**Protein content of extracellular vesicles from mid-gestation mouse placenta and decidua [1-204 of 1229]**

Decidua and placenta were collected on day 10.5 of pregnancy from control female mice, which carried a floxed Nodal gene but no Cre recombinase and had been mated with wild-type males. The tissue was briefly digested with collagenase-type enzymes and DNase, and vesicles released into the medium were purified by centrifugation, filtration and size-exclusion chromatography. These control vesicles serve as the baseline for a model in which Nodal, a TGF-beta family signal, is deleted from the uterus, causing placental defects and fetal growth restriction.

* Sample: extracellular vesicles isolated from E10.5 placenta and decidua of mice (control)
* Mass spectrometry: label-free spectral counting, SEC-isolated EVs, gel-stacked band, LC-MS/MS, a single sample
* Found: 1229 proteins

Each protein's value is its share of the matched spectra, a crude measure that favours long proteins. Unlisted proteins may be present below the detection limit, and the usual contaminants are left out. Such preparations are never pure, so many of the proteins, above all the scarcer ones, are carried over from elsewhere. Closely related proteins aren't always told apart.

| gene name | protein id | protein | amount (%) | known location |
| --- | --- | --- | --- | --- |
| Myh9 | Q8VDD5 | Myosin-9 | 2.4 | cytoplasm and cytoskeleton |
| Actg1 | P63260 | Actin, cytoplasmic 2 | 2 | cytoplasm and cytoskeleton |
| A2m | Q6GQT1 | Alpha-2-macroglobulin-P | 2 | secreted |
| Hsp90b1 | P08113 | Endoplasmin | 1.8 | endoplasmic reticulum and sarcoplasmic reticulum lumen |
| Hspa5 | P20029 | Endoplasmic reticulum chaperone BiP | 1.6 | endoplasmic reticulum and melanosome |
| P4hb | P09103 | Protein disulfide-isomerase | 1.4 | endoplasmic reticulum and melanosome |
| Cltc | Q68FD5 | Clathrin heavy chain 1 | 1.1 | cytoplasmic vesicle membrane and membrane |
| Pzp | Q61838 | Pregnancy zone protein | 0.98 | secreted |
| Lama5 | Q61001 | Laminin subunit alpha-5 | 0.96 | secreted and extracellular space |
| Lamb2 | Q61292 | Laminin subunit beta-2 | 0.96 | secreted and extracellular space |
| Mvp | Q9EQK5 | Major vault protein | 0.9 | cytoplasm and nucleus |
| Lamc1 | P02468 | Laminin subunit gamma-1 | 0.85 | secreted and extracellular space |
| Pdia3 | P27773 | Protein disulfide-isomerase A3 | 0.84 | endoplasmic reticulum and melanosome |
| Calr | P14211 | Calreticulin | 0.77 | endoplasmic reticulum and cytoplasm |
| Man2a1 | P27046 | Alpha-mannosidase 2 | 0.77 | Golgi |
| Sptan1 | P16546 | Spectrin alpha chain, non-erythrocytic 1 | 0.6 | cytoplasm and cytoskeleton |
| Hspg2 | Q05793 | Basement membrane-specific heparan sulfate proteoglycan core protein | 0.58 | secreted and extracellular space |
| Hyou1 | Q9JKR6 | Hypoxia up-regulated protein 1 | 0.54 | endoplasmic reticulum |
| Tf | Q921I1 | Serotransferrin | 0.53 | secreted |
| Myo1c | Q9WTI7 | Unconventional myosin-Ic | 0.53 | cytoplasm and nucleus |
| Actn1 | Q7TPR4 | Alpha-actinin-1 | 0.53 | cytoplasm and cytoskeleton |
| Myh10 | Q61879 | Myosin-10 | 0.5 | cell projection and lamellipodium |
| Flnb | Q80X90 | Filamin-B | 0.46 | cytoplasm and cell cortex |
| Pdia6 | Q922R8 | Protein disulfide-isomerase A6 | 0.46 | endoplasmic reticulum and cell membrane |
| Anxa2 | P07356 | Annexin A2 | 0.45 | secreted and extracellular space |
| Hsd3b6 | O35469 | 3 beta-hydroxysteroid dehydrogenase/Delta 5-->4-isomerase type 6 | 0.45 | endoplasmic reticulum and mitochondrion |
| Pdia4 | P08003 | Protein disulfide-isomerase A4 | 0.45 | endoplasmic reticulum and melanosome |
| Lamb1 | P02469 | Laminin subunit beta-1 | 0.43 | secreted and extracellular space |
| Rpl10a | P53026 | Large ribosomal subunit protein uL1 | 0.42 | cytoplasm |
| Rpn1 | Q91YQ5 | Dolichyl-diphosphooligosaccharide--protein glycosyltransferase subunit 1 | 0.42 | endoplasmic reticulum |
| Ganab | Q8BHN3 | Neutral alpha-glucosidase AB | 0.41 | endoplasmic reticulum and Golgi |
| Atp1a1 | Q8VDN2 | Sodium/potassium-transporting ATPase subunit alpha-1 | 0.4 | cell membrane and basolateral cell membrane |
| Myof | Q69ZN7 | Myoferlin | 0.4 | cell membrane and nucleus |
| Canx | P35564 | Calnexin | 0.39 | endoplasmic reticulum and mitochondrion |
| Uggt1 | Q6P5E4 | UDP-glucose:glycoprotein glucosyltransferase 1 | 0.39 | endoplasmic reticulum |
| Des | P31001 | Desmin | 0.39 | cytoplasm and myofibril |
| Flnc | Q8VHX6 | Filamin-C | 0.38 | cytoplasm and membrane |
| Fn1 | P11276 | Fibronectin | 0.35 | secreted and extracellular space |
| Igf2r | Q07113 | Cation-independent mannose-6-phosphate receptor | 0.35 | Golgi and endosome membrane |
| Glg1 | Q61543 | Golgi apparatus protein 1 | 0.34 | cell membrane and Golgi |
| Tpp2 | Q64514 | Tripeptidyl-peptidase 2 | 0.34 | cytoplasm and nucleus |
| H2bc4 | Q6ZWY9 | Histone H2B type 1-C/E/G | 0.33 | nucleus and chromosome |
| Apob | E9Q414 | Apolipoprotein B-100 | 0.33 | cytoplasm and secreted |
| Ckap4 | Q8BMK4 | Cytoskeleton-associated protein 4 | 0.33 | endoplasmic reticulum and cell membrane |
| Nid1 | P10493 | Nidogen-1 | 0.33 | secreted and extracellular space |
| Gzmc | P08882 | Granzyme C | 0.31 | cytolytic granule |
| Hspa8 | P63017 | Heat shock cognate 71 kDa protein | 0.31 | cytoplasm and melanosome |
| Anxa6 | P14824 | Annexin A6 | 0.31 | cytoplasm and melanosome |
| Myo1d | Q5SYD0 | Unconventional myosin-Id | 0.31 | cytoplasm and perikaryon |
| H4c1 | P62806 | Histone H4 | 0.3 | nucleus and chromosome |
| Itgav | P43406 | Integrin alpha-V | 0.3 | cell membrane and cell junction |
| Anxa1 | P10107 | Annexin A1 | 0.3 | nucleus and cytoplasm |
| Fgb | Q8K0E8 | Fibrinogen beta chain | 0.29 | secreted |
| Rpn2 | Q9DBG6 | Dolichyl-diphosphooligosaccharide--protein glycosyltransferase subunit 2 | 0.28 | endoplasmic reticulum |
| A1bg | Q19LI2 | Alpha-1B-glycoprotein | 0.28 | secreted |
| Ighm | P01872 | Immunoglobulin heavy constant mu | 0.28 | secreted and cell membrane |
| Actn4 | P57780 | Alpha-actinin-4 | 0.28 | nucleus and cytoplasm |
| Ddost | O54734 | Dolichyl-diphosphooligosaccharide--protein glycosyltransferase 48 kDa subunit | 0.28 | endoplasmic reticulum |
| Atp5f1b | P56480 | ATP synthase F(1) complex catalytic subunit beta, mitochondrial | 0.28 | mitochondrion |
| C3 | P01027 | Complement C3 | 0.27 | secreted and cell surface |
| Anxa5 | P48036 | Annexin A5 | 0.27 |  |
| Rpl6 | P47911 | Large ribosomal subunit protein eL6 | 0.27 | cytoplasm and cytosol |
| Mybbp1a | Q7TPV4 | Myb-binding protein 1A | 0.27 | nucleus and nucleolus |
| Anxa11 | P97384 | Annexin A11 | 0.26 | cytoplasm and melanosome |
| Rpl7 | P14148 | Large ribosomal subunit protein uL30 | 0.26 | cytoplasm |
| Serpina3k | P07759 | Serine protease inhibitor A3K | 0.26 | secreted |
| Tfrc | Q62351 | Transferrin receptor protein 1 | 0.26 | cell membrane and melanosome |
| Ppib | P24369 | Peptidyl-prolyl cis-trans isomerase B | 0.25 | endoplasmic reticulum and melanosome |
| Cyb5r3 | Q9DCN2 | NADH-cytochrome b5 reductase 3 | 0.25 | endoplasmic reticulum and mitochondrion |
| Hsp90ab1 | P11499 | Heat shock protein HSP 90-beta | 0.25 | cytoplasm and melanosome |
| Serpinh1 | P19324 | Serpin H1 | 0.24 | endoplasmic reticulum |
| Lama1 | P19137 | Laminin subunit alpha-1 | 0.24 | secreted and extracellular space |
| Col4a2 | P08122 | Collagen alpha-2(IV) chain | 0.23 | secreted and extracellular space |
| Nucb1 | Q02819 | Nucleobindin-1 | 0.23 | Golgi and cytoplasm |
| Col4a1 | P02463 | Collagen alpha-1(IV) chain | 0.23 | secreted and extracellular space |
| Fgg | Q8VCM7 | Fibrinogen gamma chain | 0.23 | secreted |
| Iqgap1 | Q9JKF1 | Ras GTPase-activating-like protein IQGAP1 | 0.23 | cell membrane and nucleus |
| Myl6 | Q60605 | Myosin light polypeptide 6 | 0.23 |  |
| Cat | P24270 | Catalase | 0.22 | peroxisome |
| Rps4x | P62702 | Small ribosomal subunit protein eS4 | 0.22 | cytoplasm and nucleus |
| Gzmf | P08883 | Granzyme F | 0.22 | cytolytic granule |
| Myo1b | P46735 | Unconventional myosin-Ib | 0.22 |  |
| Itgb1 | P09055 | Integrin beta-1 | 0.22 | cell membrane and cell projection |
| Htra1 | Q9R118 | Serine protease HTRA1 | 0.21 | cell membrane and secreted |
| Hist2h2aa1 | Q6GSS7 | Histone H2A type 2-A | 0.21 | nucleus and chromosome |
| Rpl7a | P12970 | Large ribosomal subunit protein eL8 | 0.21 | cytoplasm |
| Fbn1 | Q61554 | Fibrillin-1 | 0.21 | secreted and extracellular space |
| Msn | P26041 | Moesin | 0.2 | cell membrane and cytoplasm |
| Erp44 | Q9D1Q6 | Endoplasmic reticulum resident protein 44 | 0.2 | endoplasmic reticulum |
| Rps2 | P25444 | Small ribosomal subunit protein uS5 | 0.2 | cytoplasm and nucleus |
| Cubn | Q9JLB4 | Cubilin | 0.2 | apical cell membrane and cell membrane |
| Rplp0 | P14869 | Large ribosomal subunit protein uL10 | 0.2 | nucleus and cytoplasm |
| Aoc1 | Q8JZQ5 | Diamine oxidase [copper-containing] | 0.2 | secreted and extracellular space |
| Rps3 | P62908 | Small ribosomal subunit protein uS3 | 0.2 | cytoplasm and nucleus |
| Slc3a2 | P10852 | Amino acid transporter heavy chain SLC3A2 | 0.19 | apical cell membrane and cell membrane |
| Lman2 | Q9DBH5 | Vesicular integral-membrane protein VIP36 | 0.19 | Golgi |
| Acaa1a | Q921H8 | 3-ketoacyl-CoA thiolase A, peroxisomal | 0.19 | peroxisome |
| Anpep | P97449 | Aminopeptidase N | 0.19 | cell membrane |
| Hsd17b4 | P51660 | Peroxisomal multifunctional enzyme type 2 | 0.19 | peroxisome |
| Flna | Q8BTM8 | Filamin-A | 0.19 | cytoplasm and cell cortex |
| Eef2 | P58252 | Elongation factor 2 | 0.19 | cytoplasm and nucleus |
| Sptlc2 | P97363 | Serine palmitoyltransferase 2 | 0.18 | endoplasmic reticulum |
| Serpina1b | P22599 | Alpha-1-antitrypsin 1-2 | 0.18 | secreted |
| Gsn | P13020 | Gelsolin | 0.18 | cytoplasm and cytoskeleton |
| Tmed10 | Q9D1D4 | Transmembrane emp24 domain-containing protein 10 | 0.18 | endoplasmic reticulum and Golgi |
| Lrp1 | Q91ZX7 | Prolow-density lipoprotein receptor-related protein 1 | 0.18 | cell membrane and membrane |
| Parp4 | E9PYK3 | Protein mono-ADP-ribosyltransferase PARP4 | 0.18 | cytoplasm and nucleus |
| Por | P37040 | NADPH--cytochrome P450 reductase | 0.18 | endoplasmic reticulum |
| Atp6v1a | P50516 | V-type proton ATPase catalytic subunit A | 0.17 | cytoplasm and cytosol |
| Pdcd6ip | Q9WU78 | Programmed cell death 6-interacting protein | 0.17 | cytoplasm and cytosol |
| Psap | Q61207 | Prosaposin | 0.17 | secreted and lysosome |
| Atp5f1a | Q03265 | ATP synthase F(1) complex subunit alpha, mitochondrial | 0.17 | mitochondrion and cell membrane |
| Sptbn1 | Q62261 | Spectrin beta chain, non-erythrocytic 1 | 0.17 | cytoplasm and cytoskeleton |
| Anxa4 | P97429 | Annexin A4 | 0.17 | zymogen granule membrane |
| Galnt2 | Q6PB93 | Polypeptide N-acetylgalactosaminyltransferase 2 | 0.17 | Golgi and secreted |
| Gatm | Q9D964 | Glycine amidinotransferase, mitochondrial | 0.17 | mitochondrion |
| Lman1 | Q9D0F3 | Protein ERGIC-53 | 0.17 | endoplasmic reticulum and Golgi |
| Apmap | Q9D7N9 | Adipocyte plasma membrane-associated protein | 0.16 | membrane |
| Nid2 | O88322 | Nidogen-2 | 0.16 | secreted and extracellular space |
| Pkm | P52480 | Pyruvate kinase PKM | 0.16 | cytoplasm and nucleus |
| Rps9 | Q6ZWN5 | Small ribosomal subunit protein uS4 | 0.16 | cytoplasm and nucleus |
| Erlin2 | Q8BFZ9 | Erlin-2 | 0.16 | endoplasmic reticulum |
| Nomo1 | Q6GQT9 | BOS complex subunit NOMO1 | 0.16 | endoplasmic reticulum |
| Prl2c2 | P04095 | Prolactin-2C2 | 0.16 | secreted and endoplasmic reticulum |
| Gnai2 | P08752 | Guanine nucleotide-binding protein G(i) subunit alpha-2 | 0.15 | cytoplasm and cytoskeleton |
| Dnajc3 | Q91YW3 | DnaJ homolog subfamily C member 3 | 0.15 | endoplasmic reticulum |
| Rpl18a | P62717 | Large ribosomal subunit protein eL20 | 0.15 | cytoplasm |
| Rdx | P26043 | Radixin | 0.15 | cell membrane and cytoplasm |
| Sec61a1 | P61620 | Protein transport protein Sec61 subunit alpha isoform 1 | 0.15 | endoplasmic reticulum |
| Rpl12 | P35979 | Large ribosomal subunit protein uL11 | 0.15 | cytoplasm |
| Anxa3 | O35639 | Annexin A3 | 0.15 |  |
| B4galnt1 | Q09200 | Beta-1,4 N-acetylgalactosaminyltransferase 1 | 0.14 | Golgi |
| Itgb3 | O54890 | Integrin beta-3 | 0.14 | cell membrane and cell projection |
| Actr3 | Q99JY9 | Actin-related protein 3 | 0.14 | cytoplasm and cytoskeleton |
| Cyp11a1 | Q9QZ82 | Cholesterol side-chain cleavage enzyme, mitochondrial | 0.14 | mitochondrion |
| Vdac1 | Q60932 | Non-selective voltage-gated ion channel VDAC1 | 0.14 | mitochondrion and cell membrane |
| Ces1c | P23953 | Carboxylesterase 1C | 0.14 | endoplasmic reticulum |
| Eno1 | P17182 | Alpha-enolase | 0.14 | cytoplasm and cell membrane |
| Rps27a | P62983 | Ubiquitin-ribosomal protein eS31 fusion protein | 0.14 | cytoplasm and nucleus |
| Hspd1 | P63038 | 60 kDa heat shock protein, mitochondrial | 0.14 | mitochondrion |
| Eea1 | Q8BL66 | Early endosome antigen 1 | 0.14 | cytoplasm and early endosome membrane |
| Gnb1 | P62874 | Guanine nucleotide-binding protein G(I)/G(S)/G(T) subunit beta-1 | 0.14 |  |
| Cyp51a1 | Q8K0C4 | Lanosterol 14-alpha demethylase | 0.14 | endoplasmic reticulum and microsome membrane |
| Galnt1 | O08912 | Polypeptide N-acetylgalactosaminyltransferase 1 | 0.14 | Golgi and secreted |
| Nceh1 | Q8BLF1 | Neutral cholesterol ester hydrolase 1 | 0.14 | cell membrane and microsome |
| Prl7a1 | O54830 | Prolactin-7A1 | 0.14 | secreted |
| Slc44a2 | Q8BY89 | Choline transporter-like protein 2 | 0.14 | cell membrane and mitochondrion |
| Surf4 | Q64310 | Surfeit locus protein 4 | 0.13 | endoplasmic reticulum and Golgi |
| Prpf8 | Q99PV0 | Pre-mRNA-processing-splicing factor 8 | 0.13 | nucleus |
| Samhd1 | Q60710 | Deoxynucleoside triphosphate triphosphohydrolase SAMHD1 | 0.13 | nucleus and chromosome |
| Lcp1 | Q61233 | Plastin-2 | 0.13 | cytoplasm and cytoskeleton |
| Txndc5 | Q91W90 | Thioredoxin domain-containing protein 5 | 0.13 | endoplasmic reticulum |
| Agps | Q8C0I1 | Alkyldihydroxyacetonephosphate synthase, peroxisomal | 0.13 | peroxisome |
| Cpd | O89001 | Carboxypeptidase D | 0.13 | cell membrane |
| Rpl18 | P35980 | Large ribosomal subunit protein eL18 | 0.13 | cytoplasm and cytosol |
| Erp29 | P57759 | Endoplasmic reticulum resident protein 29 | 0.13 | endoplasmic reticulum and melanosome |
| Hsp90aa1 | P07901 | Heat shock protein HSP 90-alpha | 0.13 | nucleus and cytoplasm |
| Myl12b | Q3THE2 | Myosin regulatory light chain 12B | 0.13 |  |
| Hpx | Q91X72 | Hemopexin | 0.13 | secreted |
| Igkc | P01837 | Immunoglobulin kappa constant | 0.12 |  |
| Vcp | Q01853 | Transitional endoplasmic reticulum ATPase | 0.12 | cytoplasm and cytosol |
| Fasn | P19096 | Fatty acid synthase | 0.12 | cytoplasm and melanosome |
| Myo6 | Q64331 | Unconventional myosin-VI | 0.12 | Golgi and nucleus |
| Pdia5 | Q921X9 | Protein disulfide-isomerase A5 | 0.12 | endoplasmic reticulum |
| Fmo1 | P50285 | Flavin-containing monooxygenase 1 | 0.12 | endoplasmic reticulum |
| Pabpc1 | P29341 | Polyadenylate-binding protein 1 | 0.12 | cytoplasm and stress granule |
| Tm9sf2 | P58021 | Transmembrane 9 superfamily member 2 | 0.12 | endosome membrane and Golgi |
| Rpl13a | P19253 | Large ribosomal subunit protein uL13 | 0.12 | cytoplasm |
| Atp6v1b2 | P62814 | V-type proton ATPase subunit B, brain isoform | 0.12 | apical cell membrane and melanosome |
| Ldha | P06151 | L-lactate dehydrogenase A chain | 0.12 | cytoplasm |
| Tpm1 | P58771 | Tropomyosin alpha-1 chain | 0.12 | cytoplasm and cytoskeleton |
| Hsd17b12 | O70503 | Very-long-chain 3-oxoacyl-CoA reductase | 0.12 | endoplasmic reticulum |
| Atp2a2 | O55143 | Sarcoplasmic/endoplasmic reticulum calcium ATPase 2 | 0.12 | endoplasmic reticulum and sarcoplasmic reticulum membrane |
| Sptlc1 | O35704 | Serine palmitoyltransferase 1 | 0.12 | endoplasmic reticulum |
| Tln1 | P26039 | Talin-1 | 0.12 | cell projection and ruffle membrane |
| Tm9sf4 | Q8BH24 | Transmembrane 9 superfamily member 4 | 0.11 | membrane and Golgi |
| Ap2b1 | Q9DBG3 | AP-2 complex subunit beta | 0.11 | cell membrane and membrane |
| Rps7 | P62082 | Small ribosomal subunit protein eS7 | 0.11 | cytoplasm and cytoskeleton |
| Arpc2 | Q9CVB6 | Actin-related protein 2/3 complex subunit 2 | 0.11 | cytoplasm and cytoskeleton |
| Psmd2 | Q8VDM4 | 26S proteasome non-ATPase regulatory subunit 2 | 0.11 |  |
| Ptgis | O35074 | Prostacyclin synthase | 0.11 | endoplasmic reticulum |
| Tmed9 | Q99KF1 | Transmembrane emp24 domain-containing protein 9 | 0.11 | endoplasmic reticulum and Golgi |
| Mgat4a | Q812G0 | Alpha-1,3-mannosyl-glycoprotein 4-beta-N-acetylglucosaminyltransferase A | 0.11 | Golgi and secreted |
| Rtn4 | Q99P72 | Reticulon-4 | 0.11 | endoplasmic reticulum and cell membrane |
| Tfpi | O54819 | Tissue factor pathway inhibitor | 0.11 | secreted |
| Man1a1 | P45700 | Mannosyl-oligosaccharide 1,2-alpha-mannosidase IA | 0.11 | Golgi |
| Sacm1l | Q9EP69 | Phosphatidylinositol-3-phosphatase SAC1 | 0.11 | endoplasmic reticulum and Golgi |
| Rpl27 | P61358 | Large ribosomal subunit protein eL27 | 0.11 | cytoplasm and cytosol |
| Rpl8 | P62918 | Large ribosomal subunit protein uL2 | 0.11 | cytoplasm |
| Endou | Q3V188 | Uridylate-specific endoribonuclease | 0.11 | secreted |
| Manf | Q9CXI5 | Mesencephalic astrocyte-derived neurotrophic factor | 0.11 | secreted and endoplasmic reticulum |
| Mogs | Q80UM7 | Mannosyl-oligosaccharide glucosidase | 0.11 | endoplasmic reticulum |
| Hapln1 | Q9QUP5 | Hyaluronan and proteoglycan link protein 1 | 0.11 | secreted and extracellular space |
| Aldoa | P05064 | Fructose-bisphosphate aldolase A | 0.11 | cytoplasm and myofibril |
| Sec63 | Q8VHE0 | Translocation protein SEC63 homolog | 0.11 | endoplasmic reticulum |
| Bcam | Q9R069 | Basal cell adhesion molecule | 0.11 | cell membrane |
| Myo5a | Q99104 | Unconventional myosin-Va | 0.11 |  |
| Lpgat1 | Q91YX5 | Acyl-CoA:lysophosphatidylglycerol acyltransferase 1 | 0.11 | endoplasmic reticulum |
| Rpl4 | Q9D8E6 | Large ribosomal subunit protein uL4 | 0.11 | cytoplasm |
| Man1b1 | A2AJ15 | Endoplasmic reticulum mannosyl-oligosaccharide 1,2-alpha-mannosidase | 0.11 | endoplasmic reticulum |
| Lss | Q8BLN5 | Lanosterol synthase | 0.11 | endoplasmic reticulum |
| Ctnna1 | P26231 | Catenin alpha-1 | 0.11 | cytoplasm and cytoskeleton |
| Aldh16a1 | Q571I9 | Aldehyde dehydrogenase family 16 member A1 | 0.11 |  |
| Tinagl1 | Q99JR5 | Tubulointerstitial nephritis antigen-like | 0.11 | secreted |

Basement-membrane components (laminin alpha-5, beta-2 and gamma-1, perlecan, nidogen-1) and ER chaperones such as endoplasmin, BiP and protein disulfide-isomerase rank near the top, as is common for vesicles recovered from digested tissue. Placental and decidual markers are present, including the trophoblast steroidogenic enzyme Hsd3b6, prolactin-2C2 and granzyme C, a marker of uterine natural killer cells. Plasma proteins such as albumin, alpha-2-macroglobulin, pregnancy zone protein, transferrin and apolipoprotein B-100 probably come partly from blood in this highly vascular tissue. Values are each protein's share of all spectra counted in the sample, not absolute amounts.